## KCNJ5 – G protein-activated inward rectifier potassium channel 4, Sus scrofa

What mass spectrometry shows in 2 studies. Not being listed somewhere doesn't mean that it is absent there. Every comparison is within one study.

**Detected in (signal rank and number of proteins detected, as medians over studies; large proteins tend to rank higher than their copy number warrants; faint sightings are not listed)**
- left atrium | no. 1300 of 5200 (1 study)
- heart | no. 1400 of 2400 (1 study)
- right atrium | no. 2500 of 5200 (1 study)

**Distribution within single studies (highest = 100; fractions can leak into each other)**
- left atrium 100, right atrium 35, left ventricle 3, right ventricle 3

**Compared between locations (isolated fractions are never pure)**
- left atrium vs left ventricle, in heart tissue biopsies of pigs: 35x higher (n=3)
- right atrium vs right ventricle, in heart tissue biopsies of pigs: 11x higher (n=3)